Dnajc24 (DnaJ homolog subfamily C member 24), Rattus norvegicus [F1M2S2]

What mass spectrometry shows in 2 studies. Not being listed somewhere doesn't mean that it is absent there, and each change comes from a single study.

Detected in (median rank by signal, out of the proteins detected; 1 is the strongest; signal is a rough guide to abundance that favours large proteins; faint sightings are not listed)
• heart primordium  no. 4800 of 7200 (1 study)
• INS-1E cells  no. 6000 of 10000 (1 study)

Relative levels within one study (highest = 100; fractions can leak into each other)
• fractions of INS-1E cells: cytoplasm 100, whole 39

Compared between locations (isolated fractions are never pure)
• cytoplasm vs total lysate — Rattus norvegicus INS-1E cells — 2x higher (n=3)